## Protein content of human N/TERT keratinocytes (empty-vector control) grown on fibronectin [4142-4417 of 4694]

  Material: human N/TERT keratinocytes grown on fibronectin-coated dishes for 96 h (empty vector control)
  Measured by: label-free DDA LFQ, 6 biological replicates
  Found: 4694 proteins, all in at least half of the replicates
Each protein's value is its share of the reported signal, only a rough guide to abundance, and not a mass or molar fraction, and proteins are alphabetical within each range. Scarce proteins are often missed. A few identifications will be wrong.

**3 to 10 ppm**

  ABR
  ACAA2
  AKAP10
  AKAP11
  AKAP17A
  ALDH6A1
  ALS2CL
  AMDHD2
  ANKS1A
  ANTXR2
  APAF1
  ARF3
  ARHGAP12
  ARMC9
  ASDURF
  ASF1A
  ATAD2
  ATG101
  ATP11C
  ATPAF1
  AVEN
  B3GLCT
  BAG4
  BET1L
  BLOC1S2
  BORCS5
  BORCS7
  BPHL
  BUD23
  C11orf68
  C14orf119
  C17orf75
  C2CD2
  CALCOCO2
  CARNMT1
  CCDC93
  CDC42EP4
  CEBPB
  CENPH
  CEP55
  CFAP36
  CHAC2
  CHAF1B
  CHCHD1
  CHD1
  CHEK1
  CHTF18
  CHUK
  CIAO3
  CLP1
  CNOT6
  CRYZL1
  CTCF
  CTIF
  CXorf38
  CYP27B1
  DAGLB
  DCAKD
  DDAH1
  DDAH2
  DNAJB12
  DNAJC1
  DNAJC21
  DNAJC5
  DNM3
  DOLPP1
  DPCD
  DVL1/DVL1P1
  ECE1
  ECE2
  EED
  EIF4EBP2
  EMC4
  EPB41L5
  ETFDH
  EVPL
  EXD2
  FADS2
  FAIM
  FNTB
  FOXRED1
  FPGT
  FRMD6
  FSTL1
  FUCA2
  FYTTD1
  GABARAP/GABARAPL1
  GATB
  GCA
  GDAP2
  GEMIN2
  GGA3
  GIT2
  GNL3L
  GOLT1B
  GSDMD
  GSTT1
  GTF2H4
  GTPBP6
  HAUS3
  HAUS6
  HAX1
  HEATR3
  HEATR6
  HECTD3
  HELZ
  HEMK2
  HIF1AN
  HOOK2
  HPS3
  IFRD2
  IFT81
  IKBKB
  INIP
  INTS8
  IRS2
  ISCA2
  ISY1
  JMJD7
  KCTD5
  KDF1
  KEAP1
  KIF13A
  KIF14
  KNOP1
  KRI1
  KRT19
  LPCAT4
  LRRC42
  LYN
  LYRM4
  LZTR1
  MAP3K4
  MAPKAPK5
  MARK3/MARK1
  MBLAC2
  MECR
  MED29
  MET
  METTL14
  METTL2B
  METTL5
  MICU1
  MINDY3
  MLLT11
  MME
  MORF4L2
  MPG
  MRFAP1
  MRM3
  MRPL42
  MT-ND4
  MTHFS
  MTMR14
  MTRR
  N4BP1
  NAA20
  NAGA
  NAT1
  NBEAL1
  NCBP3
  NECTIN2
  NFATC2IP
  NFIC
  NFYA
  NHERF2
  NISCH
  NLRP1
  NMNAT1
  NOP9
  NSRP1
  NVL
  OARD1
  OSBPL11
  OSBPL6
  OXSM
  P3H3
  PALS1
  PANK2
  PCCA
  PDE6D
  PHC2
  PHLDB1
  PIK3CA
  PIP5K1A
  PLCD1
  PLEKHF2
  PLGRKT
  POLR2J/POLR2J3/POLR2J2
  POLR3D
  POU2F1
  PPM1B
  PPOX
  PPP1R11
  PPP2R2D
  PPP2R5A
  PRKAB2
  PSMB10
  PSMG4
  RABGAP1L
  RABGEF1
  RAP2C
  RARS2
  RAVER2
  RCC1L
  RFT1
  RGPD3/RGPD1/RGPD2
  RILPL1
  RIPOR1
  RPP25L
  RPTOR
  SBF1
  SDE2
  SEPTIN6
  SH2D5
  SH3PXD2B
  SLC20A1
  SLC25A15
  SLC29A1
  SLMAP
  SMAP1
  SMARCA2
  SMYD2
  SPC24
  SPC25
  SPPL2A
  SRGAP1
  STING1
  SUGP1
  SYNRG
  TANC2
  TBC1D10A
  TBC1D8B/TBC1D8
  TBCC
  TBPL1
  TFPI2
  THBS2
  TLK2/TLK1
  TMBIM6
  TMED3
  TMEM192
  TMEM41A
  TMUB1
  TMX4
  TNFAIP8
  TNIP1
  TOM1L1
  TRAPPC11
  TRAPPC6B
  TRIML2
  TRIO
  TRMT11
  TRUB1
  TTC19
  TTC38
  TUBGCP4
  UBE2D1/UBE2D4
  UBE2T
  UCKL1
  UNC119B
  USP34
  VPS41
  WDR41
  WDR45B
  WDR70
  WDR81
  WIZ
  XPNPEP3
  XPO6
  YJU2
  ZBTB21
  ZMAT2
  ZNF346
  ZNF593
  ZNHIT6
  ZWILCH